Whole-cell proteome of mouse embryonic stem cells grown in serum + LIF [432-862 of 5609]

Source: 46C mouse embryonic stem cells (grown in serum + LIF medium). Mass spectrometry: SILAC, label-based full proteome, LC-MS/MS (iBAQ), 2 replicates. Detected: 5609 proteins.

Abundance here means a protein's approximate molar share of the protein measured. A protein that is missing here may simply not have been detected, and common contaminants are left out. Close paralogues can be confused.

Ube2i: 0.041%; Ftl1: 0.041%; Dhfr: 0.041%; Eif3d: 0.041%; Cth: 0.041%; Arpc2: 0.041%; Nedd8: 0.041%; Eif4ebp1: 0.04%; Krt8: 0.04%; Psmc3: 0.04%; Snrpb/Snrpn: 0.04%; Sumo1: 0.04%; Eif3h: 0.04%; Ddx17: 0.04%; Rbm39: 0.039%; Msh6: 0.039%; Pcbp1: 0.039%; Hnrnph1: 0.039%; Eif3i: 0.039%; Slc25a4: 0.039%; Glrx3: 0.039%; Dad1: 0.038%; Uchl5: 0.038%; Shmt2: 0.038%; Nudcd2: 0.038%; Ilf3: 0.037%; Gnb2: 0.037%.
Atp2a2: 0.037%; Ube2m: 0.037%; Alyref/Alyref2: 0.037%; Dnajc7: 0.037%; Hmgcs1: 0.037%; Septin11: 0.036%; Psmb1: 0.036%; Pbdc1: 0.036%; Arpp19: 0.036%; Idh3a: 0.036%; Eif3m: 0.036%; Bola2: 0.036%; Ctbp1: 0.036%; Apex1: 0.035%; Actg2/Actc1/Acta2/…: 0.035%; Adss2: 0.035%; Psma6: 0.035%; Uba1: 0.035%; Psmb5: 0.035%; Khsrp: 0.035%; Ppp1cc: 0.035%; Tdh: 0.035%; Ahsa1: 0.035%; Tra2b: 0.035%; Dynlrb1: 0.035%; Actl6a: 0.035%; Tpi1: 0.035%.
Bsg: 0.034%; Lap3: 0.034%; Eif3g: 0.034%; Txndc17: 0.034%; G3bp1: 0.034%; Cfdp1: 0.034%; Psmd12: 0.034%; Farsa: 0.034%; Cltb: 0.034%; Tufm: 0.034%; Uchl3/Uchl4: 0.034%; Dhx9: 0.034%; Slc3a2: 0.033%; Msn: 0.033%; Eif3c: 0.033%; Atic: 0.033%; Csnk2b: 0.033%; Polr2e: 0.033%; Lsm4: 0.033%; Rsl1d1: 0.033%; Pfdn2: 0.033%; Shmt1: 0.033%; Atp5mk: 0.033%; Psmc4: 0.033%; Idh2: 0.033%; Ddt: 0.033%; Dnajc8: 0.033%.
Eprs1: 0.033%; Rbbp4: 0.032%; Aldh9a1: 0.032%; Tagln2: 0.032%; Eif4e: 0.032%; Arl6ip5: 0.032%; Smarca5: 0.032%; Mtap: 0.032%; Psme3: 0.032%; Lars1: 0.031%; Psmc1: 0.031%; Psmd11: 0.031%; Sugt1: 0.031%; Cyb5a: 0.031%; Atp5pb: 0.031%; Pdhb: 0.031%; Get3: 0.031%; Dppa5a: 0.031%; Mapre1: 0.031%; U2af2: 0.031%; Gars1: 0.031%; Rab1a: 0.031%; Bud31: 0.03%; Psip1: 0.03%; Eftud2: 0.03%; Prps1: 0.03%; Uqcrc2: 0.03%.
Ndufa4: 0.03%; Krr1: 0.03%; Atp1a1: 0.03%; Gmfb: 0.03%; Rpl29: 0.03%; Mesd: 0.03%; Actn4: 0.03%; Iars1: 0.03%; Tomm40: 0.03%; Anxa11: 0.029%; Edf1: 0.029%; Puf60: 0.029%; Parp1: 0.029%; Hyou1: 0.029%; Psma1: 0.029%; Csde1: 0.029%; Sgta: 0.029%; Pnp: 0.029%; Mcm7: 0.029%; Dhx15: 0.029%; Eif2b1: 0.029%; Mcm6: 0.028%; Tars1: 0.028%; Eloc: 0.028%; Nop2: 0.028%; Impa2: 0.028%; Idh1: 0.028%.
Ctnna1: 0.028%; Cmpk1: 0.028%; Bcat1: 0.028%; Strap: 0.028%; Psmb7: 0.028%; Pdlim1: 0.028%; Eral1: 0.027%; Psmd6: 0.027%; Lsm2: 0.027%; Gnai2: 0.027%; Rnps1: 0.027%; Sf3a3: 0.027%; Nup62: 0.027%; Nsfl1c: 0.027%; Rcc1: 0.027%; Hk2: 0.027%; Uqcrb: 0.027%; Atp5if1: 0.027%; Lsm8: 0.027%; Ddx39b: 0.027%; Thop1: 0.027%; Ube2k: 0.027%; Casp3: 0.027%; Rrs1: 0.027%; Psmd14: 0.026%; Eif3f: 0.026%; Hars1: 0.026%.
Atp6v1a: 0.026%; Abcf2: 0.026%; Rnf7: 0.026%; Aimp1: 0.026%; Snd1: 0.026%; Uchl1: 0.026%; Ufm1: 0.026%; Snrpg: 0.026%; Acadm: 0.026%; Grhpr: 0.026%; Hat1: 0.026%; Slc2a1: 0.026%; Sbds: 0.026%; Stt3a: 0.026%; Actr3: 0.026%; Gpi: 0.025%; Dek: 0.025%; Coa3: 0.025%; Tpm4: 0.025%; Pgd: 0.025%; Mcm5: 0.025%; Fscn1: 0.025%; Psmd4: 0.025%; Ap2s1: 0.025%; Cnn3: 0.025%; Dynll2: 0.025%; Tmed9: 0.025%.
Atp6v1f: 0.025%; Isyna1: 0.025%; Lin28a: 0.025%; Sf3b3: 0.025%; Ppih: 0.025%; Ddx1: 0.025%; Psmd7: 0.025%; Pfdn5: 0.025%; Nop16: 0.025%; Mrto4: 0.025%; Sec61a1: 0.025%; Ndufa13: 0.024%; Rrp9: 0.024%; Cap1: 0.024%; Acly: 0.024%; Tbcb: 0.024%; Cdc42: 0.024%; Gstp1: 0.024%; Fen1: 0.024%; Akap12: 0.024%; Rangap1: 0.024%; Cand1: 0.024%; Mrpl12: 0.024%; Atxn10: 0.024%; Dctn5: 0.023%; Prp4k: 0.023%; Fasn: 0.023%.
Hsph1: 0.023%; Timm8a1: 0.023%; Anxa6: 0.023%; Snrpa1: 0.023%; Mtpn: 0.023%; Psmd1: 0.023%; Gspt1/Gspt2: 0.023%; Rbmxl1: 0.023%; Abracl: 0.023%; Qdpr: 0.023%; Ehd1: 0.023%; Rnh1: 0.023%; Hells: 0.023%; Rfc4: 0.023%; Galk1: 0.023%; Atp6v1g1: 0.023%; Nup37: 0.023%; Nap1l4: 0.023%; Calu: 0.023%; Eif4g1: 0.023%; Snx5: 0.023%; Wdr77: 0.023%; Ebna1bp2: 0.022%; Etfa: 0.022%; Dnaja2: 0.022%; Timm8b: 0.022%; Ppp2cb: 0.022%.
Sptan1: 0.022%; Impa1: 0.022%; Rfc2: 0.022%; Sh3gl1: 0.022%; Ramac: 0.022%; Umps: 0.022%; Nop10: 0.022%; Cbr1: 0.022%; Emd: 0.022%; Myh9: 0.022%; Srsf9: 0.022%; Acat2: 0.022%; Psmc6: 0.022%; Fdps: 0.022%; Vps29: 0.022%; Capza1: 0.022%; Get4: 0.022%; Timm9: 0.022%; Snx2: 0.021%; Skp1: 0.021%; C1qbp: 0.021%; Smc2: 0.021%; Atp6v1e1: 0.021%; Farsb: 0.021%; Atp6v1b2: 0.021%; Snx12: 0.021%; Gar1: 0.021%.
Ola1: 0.021%; Api5: 0.021%; Krt18: 0.021%; Wdr5: 0.021%; Usp5: 0.021%; Fh: 0.021%; Rbm14: 0.021%; Rpn2: 0.021%; Rab10: 0.021%; Spc24: 0.021%; Atp5f1c: 0.021%; Atp5po: 0.021%; Wdr12: 0.021%; Mtch2: 0.021%; Tmod3: 0.021%; Mybbp1a: 0.021%; Drg1: 0.02%; Ddx18: 0.02%; Gnpda1: 0.02%; Npepps: 0.02%; Flnb: 0.02%; Ctbp2: 0.02%; Ghitm: 0.02%; Exosc4: 0.02%; Macroh2a1: 0.02%; Idi1: 0.02%; Rps10: 0.02%.
Psmd5: 0.02%; Vcl: 0.02%; Eif2a: 0.02%; Lyar: 0.02%; Nup93: 0.02%; Jpt2: 0.02%; Vars1: 0.02%; Ndufv2: 0.02%; Hadh: 0.02%; Mlec: 0.02%; Snx3: 0.02%; Matr3: 0.02%; Bzw1: 0.02%; Tuba4a: 0.019%; Vdac3: 0.019%; Rap1b: 0.019%; Spr: 0.019%; Tpm1: 0.019%; Ubxn1: 0.019%; Cndp2: 0.019%; Psmd2: 0.019%; Otud6b: 0.019%; Cltc: 0.019%; Ythdf2: 0.019%; Papola: 0.019%; Ckap4: 0.019%; Gins2: 0.019%.
Eif2b2: 0.019%; Cyc1: 0.019%; Actb: 0.019%; Creb1/Crem/Atf1: 0.019%; Ctcf: 0.019%; Crabp1: 0.019%; Sec22b: 0.019%; Rpa3: 0.019%; Cars1: 0.019%; Wdr74: 0.019%; Cttn: 0.019%; Srrt: 0.019%; Immt: 0.019%; Map4: 0.019%; Rrm2: 0.019%; Pycr2: 0.019%; Nsf: 0.019%; Senp3: 0.019%; Emc8: 0.019%; Dr1: 0.019%; Mak16: 0.019%; Glod4: 0.019%; Znf207: 0.019%; Pak1ip1: 0.019%; Eif5: 0.019%; Ddost: 0.019%; Atxn2l: 0.019%.
Pacs1: 0.018%; Rpn1: 0.018%; Sec13: 0.018%; Snw1: 0.018%; Cbx1: 0.018%; Wdr18: 0.018%; Ftsj3: 0.018%; Marcksl1: 0.018%; Ipo5: 0.018%; Pmm1: 0.018%; Arglu1: 0.018%; Tpd52l2: 0.018%; Ybx1: 0.018%; Ccs: 0.018%; Ppp1r7: 0.018%; Myef2: 0.018%; Zbtb8os: 0.018%; Fam136a: 0.018%; Erp29: 0.018%; Rpa2: 0.018%; Zwint: 0.018%; Ubl4a: 0.018%; Dnmt3l: 0.018%; Nudt21: 0.018%; Cdc5l: 0.018%; Bzw2: 0.018%; Tpr: 0.018%.
Polr1c: 0.018%; Qki: 0.018%; Ezr: 0.018%; Rala: 0.018%; Exosc6: 0.018%; Ubfd1: 0.017%; Gng2: 0.017%; Gtpbp4: 0.017%; Mien1: 0.017%; Dnaja1: 0.017%; Prune1: 0.017%; Mat2b: 0.017%; Nme2: 0.017%; Ap2m1: 0.017%; Chmp5: 0.017%; Phax: 0.017%; Srp9: 0.017%; Ier3ip1: 0.017%; Surf6: 0.017%; Psmg1: 0.017%; Ddx46: 0.017%; Trap1: 0.017%; Lrrc47: 0.017%; Clic4: 0.017%; Hspbap1: 0.017%; Rpa1: 0.017%; Rsu1: 0.017%.
Rab2a: 0.017%; Dnajc2: 0.017%; Vkorc1l1: 0.017%; Tfrc: 0.017%; Pspc1: 0.017%; Tfam: 0.017%; Ewsr1: 0.017%; Gpt2: 0.017%; Lmnb2: 0.017%; Supt16h: 0.017%; Pfas: 0.016%; Lamtor3: 0.016%; Cnpy2: 0.016%; Map3k19: 0.016%; Carm1: 0.016%; Arl8a: 0.016%; Acads: 0.016%; Ube2l3: 0.016%; Grb2: 0.016%; Top1: 0.016%; Cox5b: 0.016%; Dtymk: 0.016%; Snap23: 0.016%; Mycbp: 0.016%; Tsc22d1: 0.016%; Rsl24d1: 0.016%.